PP_3704 (Uncharacterized protein) in Pseudomonas putida

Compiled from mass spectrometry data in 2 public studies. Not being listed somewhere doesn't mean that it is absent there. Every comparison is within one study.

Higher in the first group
  CRISPRi PP_0368+PP_0751+PP_0812 vs control strain — Pseudomonas putida KT2440 CRISPRi strains engineered for isoprenol production — 2.4-fold (n=3)
  CRISPRi PP_0368+PP_0751+PP_0813 vs control strain — Pseudomonas putida KT2440 CRISPRi strains engineered for isoprenol production — 3.2-fold (n=3)
  CRISPRi PP_0368+PP_0812+PP_0813+PP_0815 vs control strain — Pseudomonas putida KT2440 CRISPRi strains engineered for isoprenol production — 3.2-fold (n=3)
  CRISPRi PP_0812+PP_0813+PP_4189 vs control strain — Pseudomonas putida KT2440 CRISPRi strains engineered for isoprenol production — 3.2-fold (n=3)

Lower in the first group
  48 h vs 8 h in deepwell plates — Pseudomonas putida KT2440 engineered strain 2595 — 3.4-fold (n=3)